**Fsd1, Fibronectin type III and SPRY domain-containing protein 1, Mus musculus**

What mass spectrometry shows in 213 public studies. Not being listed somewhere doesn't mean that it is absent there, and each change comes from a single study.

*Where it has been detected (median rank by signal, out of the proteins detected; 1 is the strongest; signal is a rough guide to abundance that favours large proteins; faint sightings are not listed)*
- peripheral nerve: #420 of 2900 (1 study)
- late 2-cell embryo: #730 of 5200 (2 studies, 700 to 770)
- MII oocytes: #730 of 5200 (3 studies, 710 to 770)
- late 1-cell embryo: #740 of 5200 (2 studies, 730 to 750)
- thalamus: #1100 of 8800 (1 study)
- spermatogonia: #960 of 5900 (2 studies, 790 to 1100)
- oocytes and preimplantation embryos: #660 of 2600 (1 study)
- spermatocytes: #1200 of 7000 (1 study)
- germinal vesicle oocytes: #900 of 3800 (2 studies, 860 to 950)
- primary neurons: #1500 of 9200 (1 study)
- ventral tegmental area: #890 of 3200 (1 study)
- 8-cell embryo: #700 of 1900 (4 studies, 620 to 840)
- brainstem: #1200 of 5000 (2 studies, 990 to 1300)
- 4-cell embryo: #750 of 2000 (3 studies, 670 to 800)
- corpus callosum: #1200 of 5100 (2 studies)
- midbrain: #1200 of 5100 (1 study)
- 2-cell embryo: #720 of 1800 (2 studies, 580 to 870)
- cortical neurons (Mus musculus with West Nile virus): #1200 of 4800 (1 study)
- cortical GFP-negative cells: #990 of 3200 (1 study)
- 1-cell embryo: #800 of 2000 (2 studies, 690 to 900)
- striatum: #1400 of 5700 (7 studies, 1100 to 2400)
- hypothalamus: #1400 of 6300 (7 studies, 960 to 2400)
- prefrontal cortex: #1400 of 5600 (4 studies, 1100 to 1600)
- frontal cortex: #1400 of 5400 (2 studies, 1200 to 1600)
- dentate gyrus: #1300 of 4700 (1 study)
- cortical neurons: #1400 of 5200 (8 studies, middle half 1200 to 1500)
- morula: #940 of 2400 (4 studies, 800 to 1000)
- hippocampal neurons: #1700 of 7300 (2 studies, 1400 to 1900)
- nucleus accumbens: #1500 of 5400 (1 study)
- cultured hippocampal neurons: #1400 of 4400 (1 study)
- blastocyst: #1500 of 5100 (2 studies, 1300 to 1700)
- brain: #1500 of 5000 (42 studies, middle half 1200 to 1700)
- mixed forebrain culture: #1200 of 3300 (1 study)
- cerebral cortex: #1400 of 4800 (14 studies, middle half 1400 to 1800)
- cortex: #1400 of 4200 (3 studies, 1100 to 1700)
- metaphase II oocytes: #910 of 1600 (1 study)
- olfactory bulb: #1700 of 5200 (2 studies, 1400 to 2000)
- oocytes: #1300 of 2800 (4 studies, 340 to 1300)
- hippocampus: #1600 of 4300 (39 studies, middle half 1400 to 2000)
- full-grown oocytes: #1400 of 3200 (2 studies, 740 to 2200)
- spinal cord: #1600 of 3400 (4 studies, 1400 to 2200)
- cerebellum: #1900 of 4500 (10 studies, middle half 1500 to 2000)
- cortico-hippocampal neurons: #1800 of 3800 (1 study)
- embryo head: #2500 of 7400 (1 study)
- sciatic nerve: #2200 of 5500 (6 studies, 580 to 3000)
- embryonic cerebral cortex: #2300 of 6200 (2 studies, 2000 to 2600)
- retinal progenitor cells: #2100 of 4700 (1 study)
- embryo: #2400 of 5400 (2 studies, 980 to 3700)
- forebrain: #2800 of 7600 (1 study)
- spinal cord stem cell cultures: #2300 of 4900 (1 study)
- medial prefrontal cortex: #1600 of 2400 (1 study)
- dorsal root ganglion: #3200 of 7900 (3 studies, 1700 to 3300)
- Purkinje cells: #1800 of 2600 (1 study)
- neocortex: #2600 of 5100 (1 study)
- posterior presomitic mesoderm: #3200 of 7400 (1 study)
- round spermatids: #3200 of 7000 (1 study)
- forebrain excitatory neurons: #2600 of 4700 (1 study)
- anterior presomitic mesoderm: #3400 of 7500 (1 study)
- neuroblastoma tumor: #3700 of 8200 (2 studies, 2600 to 4800)
- testis: #3800 of 8900 (2 studies, 3300 to 4400)
- neural stem cells: #3200 of 6200 (2 studies, 2200 to 4200)
- somites: #3600 of 7500 (1 study)
- hippocampal CA pyramidal cell layer: #2600 of 3800 (1 study)
- cortical cultures (Mus musculus with Human alphaherpesvirus 1): #2700 of 4100 (1 study)
- CGR8 cells: #3300 of 6000 (1 study)
- retina: #3700 of 7300 (3 studies, 2900 to 5100)
- embryonic stem cells: #3100 of 5200 (10 studies, middle half 2800 to 3700)
- liver: #4500 of 11000 (1 study)
- astrocytes: #3700 of 6800 (2 studies, 3200 to 4200)
- mini-oocytes: #3500 of 6000 (1 study)
- Neuro-2a cells: #3900 of 7200 (2 studies, 2700 to 5200)
- gastruloids: #3500 of 5500 (1 study)
- NSC-34 cells: #3900 of 6300 (1 study)
- kidney: #5100 of 11000 (1 study)
- head: #3900 of 5800 (1 study)
- cortical astrocytes: #4200 of 6500 (1 study)
- hippocampal graft (Homo sapiens with Mus musculus): #4900 of 7600 (1 study)
- MIN6 cells: #5200 of 8300 (1 study)
- embryonic fibroblasts: #5200 of 7800 (2 studies, 4600 to 5700)

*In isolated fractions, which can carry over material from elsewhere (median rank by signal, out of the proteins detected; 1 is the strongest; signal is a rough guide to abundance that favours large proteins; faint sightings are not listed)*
- cortical neuron neurites, neurites: #560 of 4500 (1 study)
- cortical neuron soma, soma: #970 of 5800 (1 study)
- cerebral cortex, synaptoneurosomes: #1200 of 8600 (1 study)
- brain, membranes: #1100 of 4600 (1 study)
- brain, synaptoneurosomes: #1200 of 4300 (1 study)
- hippocampus, cytosol: #2200 of 7800 (1 study)

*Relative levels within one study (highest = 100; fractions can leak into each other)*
- brain 100, kidney 9, liver 9
- brain 100, liver 30, kidney 24
- brain 100
- dorsal spinal cord 100, sciatic nerve 53, dorsal root ganglion 39

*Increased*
- 72 h of epiblast-like cell induction vs untreated, in mouse embryonic stem cells (E14TG2a) differentiated towards epiblast-like cells: 3.8x (n=4)
- serum/LIF steady state vs 2iL ground state, in mouse E14Tg2a embryonic stem cells: 2.6x (n=3)
- 2iL to serum/LIF for 1 day vs 2iL, in mouse E14Tg2a embryonic stem cells: 1.6x (n=3)
- 2iL to serum/LIF for 3 days vs 2iL, in mouse E14Tg2a embryonic stem cells: 1.9x (n=3)
- 2iL to serum/LIF for 7 days vs 2iL, in mouse E14Tg2a embryonic stem cells: 2.5x (n=3)
- E15.5 vs E14, in neocortex lysate of CD-1 mice: 1.9x (n=3)
- postnatal day 5 vs day 2, in oocytes isolated from mouse ovaries: 3.2x (n=6)
- postnatal day 10 vs day 5, in oocytes isolated from mouse ovaries: 4x (n=6)
- postnatal day 15 vs day 10, in oocytes isolated from mouse ovaries: 1.9x (n=6)

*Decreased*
- blastocyst vs full-grown oocyte, in blastocysts from C57BL/6J female x PWK/PhJ male mice, cultured in vitro from 8-cell embryos vs full-grown oocytes of C57BL/6J female mice: 4.2x (n=2)
- CHIR99021 only (PD0325901 withdrawn) for 3 days vs 2iL, in mouse E14Tg2a embryonic stem cells: quantified only in 2iL control (n=3)
- 2i + LIF medium vs serum + LIF medium, in 46C mouse embryonic stem cells: 1.5x (n=2)
- 96 h vs 0 h, in mouse embryonic stem cell-derived gastruloids: 1.7x (n=3)
- 120 h vs 0 h, in mouse embryonic stem cell-derived gastruloids: 1.8x (n=3)
- heterozygous Chchd10 mutant knock-in vs wild type, in heart tissue of mice: 1.6x (n=4)
- 4F mini-oocytes (day 21) vs in vivo fully grown oocytes, in oocyte-like cells (mini-oocytes) induced in culture from mouse embryonic stem cells vs fully grown oocytes collected from ovaries of mice: 2.6x (n=3)
- 8F mini-oocytes (day 21) vs in vivo fully grown oocytes, in oocyte-like cells (mini-oocytes) induced in culture from mouse embryonic stem cells vs fully grown oocytes collected from ovaries of mice: 1.9x (n=3)
- zygotene vs leptotene spermatocytes, in sorted male germ cells from mouse testis: 1.7x (n=3)

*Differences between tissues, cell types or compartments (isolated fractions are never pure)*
- brain capillary fraction vs whole brain lysate, in Mus musculus: 2.8x lower (n=4)
- isolated brain endothelial cells vs full brain tissue, in Mus musculus: 5.7x lower (n=4)
- dorsal spinal cord vs dorsal root ganglia, in Mus musculus: 2.6x higher (n=6)
- kidney vs brain, in Mus musculus: 11x lower (n=2)
- kidney vs brain, in Mus musculus: 4.3x lower (n=2)
- liver vs brain, in Mus musculus: 11x lower (n=2)
- liver vs brain, in Mus musculus: 3.3x lower (n=2)

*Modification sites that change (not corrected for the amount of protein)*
- S486 phosphorylation (Q7TPM6): HBSS starvation (1 h) vs fed DMEM, in ULK1-re-expressing cells, in ULK1/ULK2 double knockout mouse embryonic fibroblasts: 1.6x higher (n=5)
- S486 phosphorylation (Q7TPM6): 4OHT induction of cRAF-ErT2 (2 h) vs non-induced, both with DMSO, in Erk1-knockout, Erk2-null mouse embryonic stem cells expressing analogue-sensitive Erk2 Q103A and inducible cRAF-ErT2: 1.6x lower (n=3)
- S486 phosphorylation (Q7TPM6): 450 mOsm/l medium vs 350 mOsm/l control, both at 37 °C, in quiescent primary lung fibroblasts from mice, grown to confluence in culture: 2.3x higher (n=2)
- S486 phosphorylation (Q7TPM6): 32 °C vs 37 °C, both in 350 mOsm/l medium, in quiescent primary lung fibroblasts from mice, grown to confluence in culture: 2.4x lower (n=2)
- S491 and/or S494 phosphorylation (Q7TPM6): 72 h of epiblast-like cell induction vs untreated, in mouse embryonic stem cells (E14TG2a) differentiated towards epiblast-like cells: 3.1x higher (n=4)